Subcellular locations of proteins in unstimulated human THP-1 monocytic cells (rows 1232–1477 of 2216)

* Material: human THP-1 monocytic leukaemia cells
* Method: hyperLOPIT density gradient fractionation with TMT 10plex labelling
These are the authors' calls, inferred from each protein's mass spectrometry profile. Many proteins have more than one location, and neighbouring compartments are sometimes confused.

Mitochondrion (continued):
* APOOL – MICOS complex subunit MIC27
* ARMC1 – Armadillo repeat-containing protein 1
* ARMCX3 – Armadillo repeat-containing X-linked protein 3
* ATAD3A – ATPase family AAA domain-containing protein 3A
* ATP5F1A – ATP synthase F(1) complex subunit alpha, mitochondrial
* ATP5F1B – ATP synthase F(1) complex subunit beta, mitochondrial
* ATP5F1C – ATP synthase F(1) complex subunit gamma, mitochondrial
* ATP5F1D – ATP synthase F(1) complex subunit delta, mitochondrial
* ATP5F1E – ATP synthase F(1) complex subunit epsilon, mitochondrial
* ATP5IF1 – ATPase inhibitor, mitochondrial
* ATP5ME – ATP synthase F(0) complex subunit e, mitochondrial
* ATP5MG – ATP synthase F(0) complex subunit g, mitochondrial
* ATP5MJ – ATP synthase F(0) complex subunit j, mitochondrial
* ATP5MK – ATP synthase F(0) complex subunit k, mitochondrial
* ATP5PB – ATP synthase peripheral stalk subunit b, mitochondrial
* ATP5PD – ATP synthase peripheral stalk subunit d, mitochondrial
* ATP5PF – ATP synthase peripheral stalk subunit F6, mitochondrial
* ATP5PO – ATP synthase peripheral stalk subunit OSCP, mitochondrial
* BAK1 – Bcl-2 homologous antagonist/killer
* BCAT2 – Branched-chain-amino-acid aminotransferase, mitochondrial
* BCKDHA – 2-oxoisovalerate dehydrogenase subunit alpha, mitochondrial
* BCKDHB – 2-oxoisovalerate dehydrogenase subunit beta, mitochondrial
* BCKDK – Branched-chain alpha-ketoacid dehydrogenase kinase
* BCS1L – Mitochondrial chaperone BCS1
* C1QBP – Complement component 1 Q subcomponent-binding protein, mitochondrial
* C8orf82 – UPF0598 protein C8orf82
* CARD19 – Caspase recruitment domain-containing protein 19
* CARS2 – Probable cysteine--tRNA ligase, mitochondrial
* CCDC51 – Mitochondrial potassium channel
* CHCHD2 – Coiled-coil-helix-coiled-coil-helix domain-containing protein 2
* CHCHD3 – MICOS complex subunit MIC19
* CHCHD7 – Coiled-coil-helix-coiled-coil-helix domain-containing protein 7
* CISD1 – CDGSH iron-sulfur domain-containing protein 1
* CISD3 – CDGSH iron-sulfur domain-containing protein 3, mitochondrial
* CLPB – Mitochondrial disaggregase
* CLPP – ATP-dependent Clp protease proteolytic subunit, mitochondrial
* CLPX – ATP-dependent clpX-like chaperone, mitochondrial
* CLYBL – Citramalyl-CoA lyase, mitochondrial
* CMC2 – COX assembly mitochondrial protein 2 homolog
* COA3 – Cytochrome c oxidase assembly factor 3 homolog, mitochondrial
* COA6 – Cytochrome c oxidase assembly factor 6 homolog
* COA7 – Cytochrome c oxidase assembly factor 7
* COQ3 – Ubiquinone biosynthesis O-methyltransferase, mitochondrial
* COQ6 – Ubiquinone biosynthesis monooxygenase COQ6, mitochondrial
* COQ7 – NADPH-dependent 3-demethoxyubiquinone 3-hydroxylase, mitochondrial
* COQ8A – Atypical kinase COQ8A, mitochondrial
* COQ8B – Atypical kinase COQ8B, mitochondrial
* COQ9 – Ubiquinone biosynthesis protein COQ9, mitochondrial
* COX4I1 – Cytochrome c oxidase subunit 4 isoform 1, mitochondrial
* COX5A – Cytochrome c oxidase subunit 5A, mitochondrial
* COX5B – Cytochrome c oxidase subunit 5B, mitochondrial
* COX6B1 – Cytochrome c oxidase subunit 6B1
* COX6C – Cytochrome c oxidase subunit 6C
* COX7C – Cytochrome c oxidase subunit 7C, mitochondrial
* CPOX – Oxygen-dependent coproporphyrinogen-III oxidase, mitochondrial
* CPT2 – Carnitine O-palmitoyltransferase 2, mitochondrial
* CRAT – Carnitine O-acetyltransferase
* CS – Citrate synthase, mitochondrial
* CYC1 – Cytochrome c1, heme protein, mitochondrial
* CYCS – Cytochrome c
* DAP3 – Small ribosomal subunit protein mS29
* DARS2 – Aspartate--tRNA ligase, mitochondrial
* DBT – Lipoamide acyltransferase component of branched-chain alpha-keto acid dehydrogenase complex, mitochondrial
* DDX28 – Probable ATP-dependent RNA helicase DDX28
* DECR1 – 2,4-dienoyl-CoA reductase [(3E)-enoyl-CoA-producing], mitochondrial
* DGLUCY – D-glutamate cyclase, mitochondrial
* DGUOK – Deoxyguanosine kinase, mitochondrial
* DHODH – Dihydroorotate dehydrogenase (quinone), mitochondrial
* DHTKD1 – 2-oxoadipate dehydrogenase complex component E1
* DIABLO – Diablo IAP-binding mitochondrial protein
* DLAT – Dihydrolipoyllysine-residue acetyltransferase component of pyruvate dehydrogenase complex, mitochondrial
* DLD – Dihydrolipoyl dehydrogenase, mitochondrial
* DLST – Dihydrolipoyllysine-residue succinyltransferase component of 2-oxoglutarate dehydrogenase complex, mitochondrial
* DMAC2 – Distal membrane-arm assembly complex protein 2
* DNAJC11 – DnaJ homolog subfamily C member 11
* DNAJC19 – Mitochondrial import inner membrane translocase subunit TIM14
* ECH1 – Delta(3,5)-Delta(2,4)-dienoyl-CoA isomerase, mitochondrial
* ECHDC2 – Enoyl-CoA hydratase domain-containing protein 2, mitochondrial
* ECHS1 – Enoyl-CoA hydratase, mitochondrial
* ECI1 – Enoyl-CoA delta isomerase 1, mitochondrial
* ECI2 – Enoyl-CoA delta isomerase 2
* ECSIT – Evolutionarily conserved signaling intermediate in Toll pathway, mitochondrial
* ENDOG – Endonuclease G, mitochondrial
* ERAL1 – GTPase Era, mitochondrial
* ETFA – Electron transfer flavoprotein subunit alpha, mitochondrial
* ETFB – Electron transfer flavoprotein subunit beta
* ETFDH – Electron transfer flavoprotein-ubiquinone oxidoreductase, mitochondrial
* ETHE1 – Persulfide dioxygenase ETHE1, mitochondrial
* FAM136A – Protein FAM136A
* FAM162A – Protein FAM162A
* FASTKD2 – FAST kinase domain-containing protein 2, mitochondrial
* FASTKD5 – FAST kinase domain-containing protein 5, mitochondrial
* FDX1 – Adrenodoxin, mitochondrial
* FECH – Ferrochelatase, mitochondrial
* FOXRED1 – FAD-dependent oxidoreductase domain-containing protein 1
* FUNDC2 – FUN14 domain-containing protein 2
* FXN – Frataxin, mitochondrial
* GADD45GIP1 – Large ribosomal subunit protein mL64
* GATB – Glutamyl-tRNA(Gln) amidotransferase subunit B, mitochondrial
* GATC – Glutamyl-tRNA(Gln) amidotransferase subunit C, mitochondrial
* GATD3 – Glutamine amidotransferase-like class 1 domain-containing protein 3, mitochondrial
* GATM – Glycine amidinotransferase, mitochondrial
* GCDH – Glutaryl-CoA dehydrogenase, mitochondrial
* GCSH – Glycine cleavage system H protein, mitochondrial
* GFER – FAD-linked sulfhydryl oxidase ALR
* GFM1 – Elongation factor G, mitochondrial
* GFM2 – Ribosome-releasing factor 2, mitochondrial
* GHITM – Growth hormone-inducible transmembrane protein
* GLRX5 – Glutaredoxin-related protein 5, mitochondrial
* GLS – Glutaminase kidney isoform, mitochondrial
* GLUD1 – Glutamate dehydrogenase 1, mitochondrial
* GLUD2 – Glutamate dehydrogenase 2, mitochondrial
* GOT2 – Aspartate aminotransferase, mitochondrial
* GPD2 – Glycerol-3-phosphate dehydrogenase, mitochondrial
* GPT2 – Alanine aminotransferase 2
* GRPEL1 – GrpE protein homolog 1, mitochondrial
* GRPEL2 – GrpE protein homolog 2, mitochondrial
* GRSF1 – G-rich sequence factor 1
* GTPBP6 – Putative GTP-binding protein 6
* HADH – Hydroxyacyl-coenzyme A dehydrogenase, mitochondrial
* HADHA – Trifunctional enzyme subunit alpha, mitochondrial
* HADHB – Trifunctional enzyme subunit beta, mitochondrial
* HARS2 – Histidine--tRNA ligase, mitochondrial
* HAX1 – HCLS1-associated protein X-1
* HCCS – Holocytochrome c-type synthase
* HDHD3 – Haloacid dehalogenase-like hydrolase domain-containing protein 3
* HDHD5 – Haloacid dehalogenase-like hydrolase domain-containing 5
* HIBADH – 3-hydroxyisobutyrate dehydrogenase, mitochondrial
* HIBCH – 3-hydroxyisobutyryl-CoA hydrolase, mitochondrial
* HINT2 – Adenosine 5'-monophosphoramidase HINT2
* HMGCL – Hydroxymethylglutaryl-CoA lyase, mitochondrial
* HPDL – 4-hydroxyphenylpyruvate dioxygenase-like protein
* HSD17B10 – 3-hydroxyacyl-CoA dehydrogenase type-2
* HSD17B8 – (3R)-3-hydroxyacyl-CoA dehydrogenase
* HSPA9 – Stress-70 protein, mitochondrial
* HSPD1 – 60 kDa heat shock protein, mitochondrial
* HSPE1 – 10 kDa heat shock protein, mitochondrial
* HTRA2 – Serine protease HTRA2, mitochondrial
* IARS2 – Isoleucine--tRNA ligase, mitochondrial
* IBA57 – Iron-sulfur cluster assembly factor IBA57, mitochondrial
* IDH2 – Isocitrate dehydrogenase [NADP], mitochondrial
* IDH3A – Isocitrate dehydrogenase [NAD] subunit alpha, mitochondrial
* IDH3B – Isocitrate dehydrogenase [NAD] subunit beta, mitochondrial
* IDH3G – Isocitrate dehydrogenase [NAD] subunit gamma, mitochondrial
* IVD – Isovaleryl-CoA dehydrogenase, mitochondrial
* KIAA1191 – Putative monooxygenase p33MONOX: UniProt's location: cytoplasm
* L2HGDH – L-2-hydroxyglutarate dehydrogenase, mitochondrial
* LACTB – Serine beta-lactamase-like protein LACTB, mitochondrial
* LARS2 – Leucine--tRNA ligase, mitochondrial
* LDHD – Probable D-lactate dehydrogenase, mitochondrial
* LETM1 – Mitochondrial proton/calcium exchanger protein
* LONP1 – Lon protease homolog, mitochondrial
* LRPPRC – Leucine-rich PPR motif-containing protein, mitochondrial
* LYRM7 – Complex III assembly factor LYRM7
* MAIP1 – m-AAA protease-interacting protein 1, mitochondrial
* MARCHF5 – E3 ubiquitin-protein ligase MARCHF5
* MCAT – Malonyl-CoA-acyl carrier protein transacylase, mitochondrial
* MCCC1 – Methylcrotonoyl-CoA carboxylase subunit alpha, mitochondrial
* MCCC2 – Methylcrotonoyl-CoA carboxylase beta chain, mitochondrial
* MCEE – Methylmalonyl-CoA epimerase, mitochondrial
* MCU – Calcium uniporter protein, mitochondrial
* MDH2 – Malate dehydrogenase, mitochondrial
* ME2 – NAD-dependent malic enzyme, mitochondrial
* MECR – Enoyl-[acyl-carrier-protein] reductase, mitochondrial
* METTL17 – Ribosome assembly protein METTL17, mitochondrial
* MFN2 – Mitofusin-2
* MGST3 – Glutathione S-transferase 3, mitochondrial
* MICOS13 – MICOS complex subunit MIC13
* MIPEP – Mitochondrial intermediate peptidase
* MLYCD – Malonyl-CoA decarboxylase, mitochondrial
* MMAB – Corrinoid adenosyltransferase MMAB
* MMUT – Methylmalonyl-CoA mutase, mitochondrial
* MRM1 – rRNA methyltransferase 1, mitochondrial
* MRM2 – rRNA methyltransferase 2, mitochondrial
* MRM3 – rRNA methyltransferase 3, mitochondrial
* MRPL1 – Large ribosomal subunit protein uL1m
* MRPL10 – Large ribosomal subunit protein uL10m
* MRPL11 – Large ribosomal subunit protein uL11m
* MRPL12 – Large ribosomal subunit protein bL12m
* MRPL13 – Large ribosomal subunit protein uL13m
* MRPL14 – Large ribosomal subunit protein uL14m
* MRPL15 – Large ribosomal subunit protein uL15m
* MRPL16 – Large ribosomal subunit protein uL16m
* MRPL17 – Large ribosomal subunit protein bL17m
* MRPL18 – Large ribosomal subunit protein uL18m
* MRPL19 – Large ribosomal subunit protein bL19m
* MRPL2 – Large ribosomal subunit protein uL2m
* MRPL20 – Large ribosomal subunit protein bL20m
* MRPL22 – Large ribosomal subunit protein uL22m
* MRPL24 – Large ribosomal subunit protein uL24m
* MRPL27 – Large ribosomal subunit protein bL27m
* MRPL28 – Large ribosomal subunit protein bL28m
* MRPL3 – Large ribosomal subunit protein uL3m
* MRPL33 – Large ribosomal subunit protein bL33m
* MRPL34 – Large ribosomal subunit protein bL34m
* MRPL35 – Large ribosomal subunit protein bL35m
* MRPL37 – Large ribosomal subunit protein mL37
* MRPL38 – Large ribosomal subunit protein mL38
* MRPL39 – Large ribosomal subunit protein mL39
* MRPL4 – Large ribosomal subunit protein uL4m
* MRPL40 – Large ribosomal subunit protein mL40
* MRPL41 – Large ribosomal subunit protein mL41
* MRPL43 – Large ribosomal subunit protein mL43
* MRPL44 – Large ribosomal subunit protein mL44
* MRPL45 – Large ribosomal subunit protein mL45
* MRPL46 – Large ribosomal subunit protein mL46
* MRPL47 – Large ribosomal subunit protein uL29m
* MRPL48 – Large ribosomal subunit protein mL48
* MRPL49 – Large ribosomal subunit protein mL49
* MRPL50 – Large ribosomal subunit protein mL50
* MRPL51 – Large ribosomal subunit protein mL51
* MRPL53 – Large ribosomal subunit protein mL53
* MRPL55 – Large ribosomal subunit protein mL55
* MRPL57 – Large ribosomal subunit protein mL63
* MRPL58 – Large ribosomal subunit protein mL62
* MRPL9 – Large ribosomal subunit protein bL9m
* MRPS11 – Small ribosomal subunit protein uS11m
* MRPS14 – Small ribosomal subunit protein uS14m
* MRPS16 – Small ribosomal subunit protein bS16m
* MRPS18B – Small ribosomal subunit protein mS40
* MRPS2 – Small ribosomal subunit protein uS2m
* MRPS21 – Small ribosomal subunit protein bS21m
* MRPS22 – Small ribosomal subunit protein mS22
* MRPS23 – Small ribosomal subunit protein mS23
* MRPS25 – Small ribosomal subunit protein mS25
* MRPS26 – Small ribosomal subunit protein mS26
* MRPS27 – Small ribosomal subunit protein mS27
* MRPS28 – Small ribosomal subunit protein bS1m
* MRPS30 – Large ribosomal subunit protein mL65
* MRPS31 – Small ribosomal subunit protein mS31
* MRPS33 – Small ribosomal subunit protein mS33
* MRPS34 – Small ribosomal subunit protein mS34
* MRPS35 – Small ribosomal subunit protein mS35
* MRPS5 – Small ribosomal subunit protein uS5m
* MRPS7 – Small ribosomal subunit protein uS7m
* MRPS9 – Small ribosomal subunit protein uS9m
* MRRF – Ribosome-recycling factor, mitochondrial
* MSRB2 – Methionine-R-sulfoxide reductase B2, mitochondrial
* MTCH1 – Mitochondrial carrier homolog 1
* MTCH2 – Mitochondrial carrier homolog 2
* MTERF3 – Transcription termination factor 3, mitochondrial
* MTERF4 – Transcription termination factor 4, mitochondrial
* MTFMT – Methionyl-tRNA formyltransferase, mitochondrial
* MTFR1L – Mitochondrial fission regulator 1-like
* MTFR2 – Mitochondrial fission regulator 2
* MTG1 – Mitochondrial ribosome-associated GTPase 1